At4g26620 Sucrase-like protein in Arabidopsis thaliana [AT4G26620]

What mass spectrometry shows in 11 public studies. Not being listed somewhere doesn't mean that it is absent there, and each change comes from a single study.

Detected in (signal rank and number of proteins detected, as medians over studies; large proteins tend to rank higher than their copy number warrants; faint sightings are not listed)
cultured cells: #2200 of 5100 (2 studies)
root: #3100 of 6600 (3 studies, 1800 to 4300)
cell suspension culture: #2900 of 4800 (1 study)
seedling: #4500 of 6800 (1 study)
whole plant: #6900 of 10000 (1 study)

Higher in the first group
nitrogen starvation vs control with nitrogen, in atg5 knockout [Arabidopsis thaliana plants]: 1.9-fold (n=4)

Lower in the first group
phosphate vs phosphate-starved [Arabidopsis thaliana suspension cell cultures]: 1.6-fold (n=4)
96 h white light vs 0 h (etiolated) [whole seedlings of Arabidopsis thaliana Col-0 grown 3 days in the dark]: 4.1-fold (n=3)
light-grown vs dark-grown [Arabidopsis thaliana cell suspension cultures]: 1.6-fold (n=4)
carbon starvation vs control with carbon, in atg5 knockout [Arabidopsis thaliana plants]: 2.2-fold (n=4)
carbon starvation vs control with carbon, in atg7 knockout [Arabidopsis thaliana plants]: 1.8-fold (n=4)

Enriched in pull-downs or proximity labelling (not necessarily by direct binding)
MTF BirA mitochondrial pull-down vs wild-type control pull-down [streptavidin pull-downs of mitochondria from Arabidopsis thaliana root cell cultures]: 2.9-fold (n=3)
mRACE pull-down of MTF-labelled mitochondria vs wild-type negative control, seedlings [mRACE affinity purifications from seedlings of Arabidopsis thaliana]: 4.8-fold (n=4)